# LOC100793194 Adenylyl cyclase-associated protein, Glycine max [I1LJE0]

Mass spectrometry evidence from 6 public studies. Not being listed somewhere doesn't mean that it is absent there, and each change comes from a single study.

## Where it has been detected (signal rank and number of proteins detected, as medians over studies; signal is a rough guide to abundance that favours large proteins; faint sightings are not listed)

* radicle; no. 840 of 3100 (1 study)
* alternative protein food; no. 1500 of 4300 (1 study)
* leaf; no. 1600 of 4500 (2 studies, 790 to 2500)
* seed; no. 1700 of 3500 (1 study)
* root; no. 2900 of 5500 (1 study)